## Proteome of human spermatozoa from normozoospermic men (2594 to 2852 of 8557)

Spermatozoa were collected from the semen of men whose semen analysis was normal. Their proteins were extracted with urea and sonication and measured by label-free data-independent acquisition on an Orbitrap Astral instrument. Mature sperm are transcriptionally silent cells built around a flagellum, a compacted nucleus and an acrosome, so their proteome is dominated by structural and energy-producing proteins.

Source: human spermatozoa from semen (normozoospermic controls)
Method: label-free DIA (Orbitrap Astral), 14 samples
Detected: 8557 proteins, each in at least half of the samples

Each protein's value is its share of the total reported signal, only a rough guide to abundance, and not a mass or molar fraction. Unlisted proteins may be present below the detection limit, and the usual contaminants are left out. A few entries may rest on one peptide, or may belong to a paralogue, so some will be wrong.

ANO10 (Anoctamin-10): 46 ppm; CFL2 (Cofilin-2): 46 ppm; DHODH (Dihydroorotate dehydrogenase (quinone), mitochondrial): 46 ppm; IFT52 (Intraflagellar transport protein 52 homolog): 46 ppm; MARCHF5 (E3 ubiquitin-protein ligase MARCHF5): 46 ppm; PJVK (Pejvakin): 46 ppm; CTPS1 (CTP synthase 1): 46 ppm; NCKAP1L (Nck-associated protein 1-like): 46 ppm, found in 12 of 14; STX5 (Syntaxin-5): 46 ppm; PSEN1 (Presenilin-1): 46 ppm; TMEM275 (Transmembrane protein 275): 46 ppm; ZMPSTE24 (CAAX prenyl protease 1 homolog): 46 ppm; TMEM214 (Transmembrane protein 214): 46 ppm; MAP2K1 (Dual specificity mitogen-activated protein kinase kinase 1): 46 ppm; CDK5RAP3 (CDK5 regulatory subunit-associated protein 3): 46 ppm; IFT22 (Intraflagellar transport protein 22 homolog): 46 ppm; RPS6KA1 (Ribosomal protein S6 kinase alpha-1): 46 ppm; DDX6 (Probable ATP-dependent RNA helicase DDX6): 46 ppm; OTULIN (Ubiquitin thioesterase otulin): 46 ppm; TBCE (Tubulin-specific chaperone E): 45 ppm; NUDCD3 (NudC domain-containing protein 3): 45 ppm; BBS2 (BBSome complex member BBS2): 45 ppm; CPTP (Ceramide-1-phosphate transfer protein): 45 ppm; CFAP90 (Cilia- and flagella-associated protein 90): 45 ppm; P2RX4 (P2X purinoceptor 4): 45 ppm; BCKDHA (2-oxoisovalerate dehydrogenase subunit alpha, mitochondrial): 45 ppm; CLN5 (Bis(monoacylglycero)phosphate synthase CLN5): 45 ppm; KIFBP (KIF-binding protein): 45 ppm; MMEL1 (Membrane metallo-endopeptidase-like 1): 45 ppm.
PGS1 (CDP-diacylglycerol--glycerol-3-phosphate 3-phosphatidyltransferase, mitochondrial): 45 ppm; TOMM20L (TOMM20-like protein 1): 45 ppm; PDIA5 (Protein disulfide-isomerase A5): 45 ppm; CAT (Catalase): 45 ppm; IFRD2 (Interferon-related developmental regulator 2): 45 ppm; RALGAPA1 (Ral GTPase-activating protein subunit alpha-1): 45 ppm; RPS19 (Small ribosomal subunit protein eS19): 45 ppm; ATG9A (Autophagy-related protein 9A): 45 ppm; COPS8 (COP9 signalosome complex subunit 8): 45 ppm; SMIM20 (Small integral membrane protein 20): 45 ppm; SPAG11B (Sperm-associated antigen 11B): 45 ppm; TRADD (Tumor necrosis factor receptor type 1-associated DEATH domain protein): 45 ppm; ABCB8 (Mitochondrial potassium channel ATP-binding subunit): 45 ppm; MAIP1 (m-AAA protease-interacting protein 1, mitochondrial): 45 ppm; CFAP100 (Cilia- and flagella-associated protein 100): 45 ppm; BNIP3L (BCL2/adenovirus E1B 19 kDa protein-interacting protein 3-like): 45 ppm; LTV1 (Protein LTV1 homolog): 45 ppm; ATRN (Attractin): 45 ppm; CYP1B1 (Cytochrome P450 1B1): 45 ppm; GAGE7/GAGE12F/GAGE12G/… (G antigen 7): 45 ppm; VAPB (Vesicle-associated membrane protein-associated protein B/C): 45 ppm; MFF (Mitochondrial fission factor): 45 ppm; WASHC5 (WASH complex subunit 5): 45 ppm; SEC14L1 (SEC14-like protein 1): 45 ppm; ARHGAP9 (Rho GTPase-activating protein 9): 45 ppm; TIMM17B (Mitochondrial import inner membrane translocase subunit Tim17-B): 44 ppm; FBXO7 (F-box only protein 7): 44 ppm; ACOT9 (Acyl-coenzyme A thioesterase 9, mitochondrial): 44 ppm; RETREG2 (Reticulophagy regulator 2): 44 ppm.
NUP214 (Nuclear pore complex protein Nup214): 44 ppm; SRP68 (Signal recognition particle subunit SRP68): 44 ppm; HSFY1 (Heat shock transcription factor, Y-linked): 44 ppm; BUB3 (Mitotic checkpoint protein BUB3): 44 ppm; VPS25 (Vacuolar protein-sorting-associated protein 25): 44 ppm; OGA (Protein O-GlcNAcase): 44 ppm; ATP6AP2 (Renin receptor): 44 ppm; YIF1A (Protein YIF1A): 44 ppm; HSCB (Iron-sulfur cluster co-chaperone protein HscB): 44 ppm; GSPT2 (Eukaryotic peptide chain release factor GTP-binding subunit ERF3B): 44 ppm; UBE3C (Ubiquitin-protein ligase E3C): 44 ppm; TMEM63A (Mechanosensitive cation channel TMEM63A): 44 ppm; SNX8 (Sorting nexin-8): 44 ppm; MTTP (Microsomal triglyceride transfer protein large subunit): 44 ppm; BORCS5 (BLOC-1-related complex subunit 5): 44 ppm; PPM1E (Protein phosphatase 1E): 44 ppm; WDR19 (WD repeat-containing protein 19): 44 ppm; SNX5 (Sorting nexin-5): 44 ppm; IFIH1 (Interferon-induced helicase C domain-containing protein 1): 44 ppm; CLPB (Mitochondrial disaggregase): 44 ppm; FAM228B (Protein FAM228B): 44 ppm; ETNK2 (Ethanolamine kinase 2): 44 ppm; TRPM2 (Transient receptor potential cation channel subfamily M member 2): 44 ppm, found in 13 of 14; TEX264 (Testis-expressed protein 264): 44 ppm; NNT (NAD(P) transhydrogenase, mitochondrial): 44 ppm; KCNMA1 (Calcium-activated potassium channel subunit alpha-1): 44 ppm; UBE2I (SUMO-conjugating enzyme UBC9): 44 ppm; PIGO (GPI ethanolamine phosphate transferase 3, catalytic subunit): 44 ppm; FTHL17 (Ferritin heavy polypeptide-like 17): 44 ppm, found in 12 of 14.
WDR62 (WD repeat-containing protein 62): 44 ppm; LSM8 (U6 snRNA-associated Sm-like protein LSm8): 44 ppm; CYLD (Ubiquitin carboxyl-terminal hydrolase CYLD): 44 ppm; TLCD3A (TLC domain-containing protein 3A): 43 ppm; TSPO (Translocator protein): 43 ppm; ANK2 (Ankyrin-2): 43 ppm, found in 13 of 14; DERL1 (Derlin-1): 43 ppm; CFAP46 (Cilia- and flagella-associated protein 46): 43 ppm; PAOX (Peroxisomal N(1)-acetyl-spermine/spermidine oxidase): 43 ppm; SPMAP1 (Sperm microtubule associated protein 1): 43 ppm; COX7A2L (Cytochrome c oxidase subunit 7A2-like, mitochondrial): 43 ppm; PDE10A (cAMP and cAMP-inhibited cGMP 3',5'-cyclic phosphodiesterase 10A): 43 ppm; KLC4 (Kinesin light chain 4): 43 ppm; RABEP2 (Rab GTPase-binding effector protein 2): 43 ppm; MINDY3 (Ubiquitin carboxyl-terminal hydrolase MINDY-3): 43 ppm; ARHGEF7 (Rho guanine nucleotide exchange factor 7): 43 ppm; JMJD4 (2-oxoglutarate and iron-dependent oxygenase JMJD4): 43 ppm; IQCA1L (IQ and AAA domain-containing protein 1-like): 43 ppm; ICA1 (Islet cell autoantigen 1): 43 ppm; TEX35 (Testis-expressed protein 35): 43 ppm; GALE (UDP-glucose 4-epimerase): 43 ppm; SUMO3 (Small ubiquitin-related modifier 3): 43 ppm, found in 13 of 14; HSPA14 (Heat shock 70 kDa protein 14): 43 ppm; DMXL1 (DmX-like protein 1): 43 ppm; POMGNT2 (Protein O-linked-mannose beta-1,4-N-acetylglucosaminyltransferase 2): 43 ppm; FGL1 (Fibrinogen-like protein 1): 43 ppm; TEX30 (Testis-expressed protein 30): 43 ppm; MGST1 (Microsomal glutathione S-transferase 1): 43 ppm; NDUFS4 (NADH dehydrogenase [ubiquinone] iron-sulfur protein 4, mitochondrial): 43 ppm.
NFU1 (NFU1 iron-sulfur cluster scaffold homolog, mitochondrial): 43 ppm; COLGALT1 (Procollagen galactosyltransferase 1): 43 ppm; PHOSPHO1 (Phosphoethanolamine/phosphocholine phosphatase): 43 ppm; EXOC5 (Exocyst complex component 5): 43 ppm; LMAN2L (VIP36-like protein): 43 ppm; GNPDA1 (Glucosamine-6-phosphate deaminase 1): 43 ppm; BPGM (Bisphosphoglycerate mutase): 43 ppm; GALNT3 (Polypeptide N-acetylgalactosaminyltransferase 3): 43 ppm; LHPP (Phospholysine phosphohistidine inorganic pyrophosphate phosphatase): 43 ppm; PRND (Prion-like protein doppel): 43 ppm; PTPN6 (Tyrosine-protein phosphatase non-receptor type 6): 42 ppm; FES (Tyrosine-protein kinase Fes/Fps): 42 ppm; SPINT1 (Kunitz-type protease inhibitor 1): 42 ppm; KRT7 (Keratin, type II cytoskeletal 7): 42 ppm; NUP133 (Nuclear pore complex protein Nup133): 42 ppm; FGD6 (FYVE, RhoGEF and PH domain-containing protein 6): 42 ppm; SLC25A41 (Mitochondrial carrier protein SCaMC-3L): 42 ppm; CORO7 (Coronin-7): 42 ppm; RAB3IL1 (Guanine nucleotide exchange factor for Rab-3A): 42 ppm; MRI1 (Methylthioribose-1-phosphate isomerase): 42 ppm; GHDC (GH3 domain-containing protein): 42 ppm; DCUN1D1 (DCN1-like protein 1): 42 ppm; SPATA31D4 (Spermatogenesis-associated protein 31D4): 42 ppm, found in 13 of 14; LGSN (Lengsin): 42 ppm; PCLO (Protein piccolo): 42 ppm; UPF1 (Regulator of nonsense transcripts 1): 42 ppm; CRLF3 (Cytokine receptor-like factor 3): 42 ppm; MTOR (Serine/threonine-protein kinase mTOR): 42 ppm; NUDT4B (Diphosphoinositol polyphosphate phosphohydrolase NUDT4B): 42 ppm.
KIF2C (Kinesin-like protein KIF2C): 42 ppm; BABAM2 (BRISC and BRCA1-A complex member 2): 42 ppm; MUC5AC (Mucin-5AC): 42 ppm; CXorf65 (Uncharacterized protein CXorf65): 42 ppm; RCN1 (Reticulocalbin-1): 42 ppm; ARPC5 (Actin-related protein 2/3 complex subunit 5): 42 ppm; TACC2 (Transforming acidic coiled-coil-containing protein 2): 42 ppm; CEP131 (Centrosomal protein of 131 kDa): 42 ppm; RRM1 (Ribonucleoside-diphosphate reductase large subunit): 41 ppm; GPNMB (Transmembrane glycoprotein NMB): 41 ppm; TAGLN2 (Transgelin-2): 41 ppm; ARL13A (ADP-ribosylation factor-like protein 13A): 41 ppm; TMEM249 (Cation channel sperm-associated auxiliary subunit TMEM249): 41 ppm; LRRC40 (Leucine-rich repeat-containing protein 40): 41 ppm; VPS11 (Vacuolar protein sorting-associated protein 11 homolog): 41 ppm; RPL34 (Large ribosomal subunit protein eL34): 41 ppm; IFT88 (Intraflagellar transport protein 88 homolog): 41 ppm; TESC (Calcineurin B homologous protein 3): 41 ppm; PLGRKT (Plasminogen receptor (KT)): 41 ppm; AP4B1 (AP-4 complex subunit beta-1): 41 ppm; LRRC51 (Leucine-rich repeat-containing protein 51): 41 ppm; BRAT1 (Integrator complex assembly factor BRAT1): 41 ppm; CARM1 (Histone-arginine methyltransferase CARM1): 41 ppm; CASP6 (Caspase-6): 41 ppm; DIP2B (Disco-interacting protein 2 homolog B): 41 ppm; CCDC159 (Coiled-coil domain-containing protein 159): 41 ppm; STUB1 (E3 ubiquitin-protein ligase CHIP): 41 ppm; DHH (Desert hedgehog protein): 41 ppm; SPTBN2 (Spectrin beta chain, non-erythrocytic 2): 41 ppm.
PON1 (Serum paraoxonase/arylesterase 1): 41 ppm; IQCK (IQ domain-containing protein K): 41 ppm; WFDC10A (WAP four-disulfide core domain protein 10A): 41 ppm, found in 13 of 14; PIERCE1 (Piercer of microtubule wall 1 protein): 41 ppm; STAT6 (Signal transducer and activator of transcription 6): 41 ppm; ARAF (Serine/threonine-protein kinase A-Raf): 41 ppm; DPP8 (Dipeptidyl peptidase 8): 41 ppm; INPP1 (Inositol polyphosphate 1-phosphatase): 41 ppm; SLC44A2 (Choline transporter-like protein 2): 41 ppm; CNFN (Cornifelin): 41 ppm; CCDC83 (Coiled-coil domain-containing protein 83): 41 ppm; LIN7A (Protein lin-7 homolog A): 41 ppm; NUDT18 (8-oxo-dGDP phosphatase NUDT18): 41 ppm; KCTD14 (BTB/POZ domain-containing protein KCTD14): 41 ppm; ITPA (Inosine triphosphate pyrophosphatase): 41 ppm; LMF2 (Lipase maturation factor 2): 41 ppm; AP3S1 (AP-3 complex subunit sigma-1): 41 ppm; PSMG4 (Proteasome assembly chaperone 4): 41 ppm; ANKMY1 (Ankyrin repeat and MYND domain-containing protein 1): 41 ppm; LY6L (Lymphocyte antigen 6L): 41 ppm; OXSM (3-oxoacyl-[acyl-carrier-protein] synthase, mitochondrial): 41 ppm; AP3M1 (AP-3 complex subunit mu-1): 41 ppm; ABCB11 (Bile salt export pump): 41 ppm, found in 13 of 14; UGGT2 (UDP-glucose:glycoprotein glucosyltransferase 2): 41 ppm; MTMR9 (Myotubularin-related protein 9): 40 ppm; TEX54 (Testis-expressed protein 54): 40 ppm; PFAS (Phosphoribosylformylglycinamidine synthase): 40 ppm; ALG8 (Dolichyl pyrophosphate Glc1Man9GlcNAc2 alpha-1,3-glucosyltransferase): 40 ppm; SULT1A1 (Sulfotransferase 1A1): 40 ppm.
HIDE1 (Protein HIDE1): 40 ppm; OSBPL10 (Oxysterol-binding protein-related protein 10): 40 ppm; SAXO5 (Stabilizer of axonemal microtubules 5): 40 ppm; SEPTIN2 (Septin-2): 40 ppm; PPIF (Peptidyl-prolyl cis-trans isomerase F, mitochondrial): 40 ppm; NMRAL1 (NmrA-like family domain-containing protein 1): 40 ppm; SUMF2 (Inactive C-alpha-formylglycine-generating enzyme 2): 40 ppm; FAM3D (Protein FAM3D): 40 ppm; CFAP144P1 (Protein CFAP144P1): 40 ppm; ATRAID (All-trans retinoic acid-induced differentiation factor): 40 ppm; CCDC180 (Coiled-coil domain-containing protein 180): 40 ppm; CDC42BPB (Serine/threonine-protein kinase MRCK beta): 40 ppm; SPAG9 (C-Jun-amino-terminal kinase-interacting protein 4): 40 ppm; GNAO1 (Guanine nucleotide-binding protein G(o) subunit alpha): 40 ppm; ENOPH1 (Enolase-phosphatase E1): 40 ppm; FAM153B (Protein FAM153B): 40 ppm; ETDB/ETDA (Embryonic testis differentiation protein homolog B): 40 ppm; CYTH2 (Cytohesin-2): 40 ppm; KTN1 (Kinectin): 40 ppm; BGN (Biglycan): 40 ppm; DHRS11 (Dehydrogenase/reductase SDR family member 11): 40 ppm; RAB32 (Ras-related protein Rab-32): 40 ppm; TEX261 (Protein TEX261): 40 ppm; EXOC6 (Exocyst complex component 6): 40 ppm; CCDC166 (Coiled-coil domain-containing protein 166): 40 ppm; LRRK1 (Leucine-rich repeat serine/threonine-protein kinase 1): 40 ppm; RND2 (Rho-related GTP-binding protein RhoN): 40 ppm; SLC2A7 (Solute carrier family 2, facilitated glucose transporter member 7): 40 ppm, found in 13 of 14; NTPCR (Cancer-related nucleoside-triphosphatase): 40 ppm.
RALB (Ras-related protein Ral-B): 40 ppm; PNPO (Pyridoxine-5'-phosphate oxidase): 40 ppm; ZNG1C/ZNG1E (Zinc-regulated GTPase metalloprotein activator 1C): 40 ppm; CLIC4 (Chloride intracellular channel protein 4): 40 ppm; FAM81B (Protein FAM81B): 40 ppm; TRAPPC4 (Trafficking protein particle complex subunit 4): 40 ppm; CCNY (Cyclin-Y): 40 ppm; CRYZL1 (Quinone oxidoreductase-like protein 1): 40 ppm; TRIP12 (E3 ubiquitin-protein ligase TRIP12): 40 ppm; NPEPL1 (Probable aminopeptidase NPEPL1): 40 ppm; IFT172 (Intraflagellar transport protein 172 homolog): 40 ppm; USP11 (Ubiquitin carboxyl-terminal hydrolase 11): 40 ppm; RP2 (Protein XRP2): 39 ppm; SCAMP3 (Secretory carrier-associated membrane protein 3): 39 ppm; ACTR3B (Actin-related protein 3B): 39 ppm; ATP8A1 (Phospholipid-transporting ATPase IA): 39 ppm; CERS2 (Ceramide synthase 2): 39 ppm; SPMIP2 (Protein SPMIP2): 39 ppm; YIPF4 (Protein YIPF4): 39 ppm; NRBP1 (Nuclear receptor-binding protein): 39 ppm; TNC (Tenascin): 39 ppm; PTGDS (Prostaglandin-H2 D-isomerase): 39 ppm; NACA (Nascent polypeptide-associated complex subunit alpha, muscle-specific form): 39 ppm; JTB (Protein JTB): 39 ppm; TRAM1 (Translocating chain-associated membrane protein 1): 39 ppm; PRKDC (DNA-dependent protein kinase catalytic subunit): 39 ppm; RASAL1 (RasGAP-activating-like protein 1): 39 ppm, found in 12 of 14.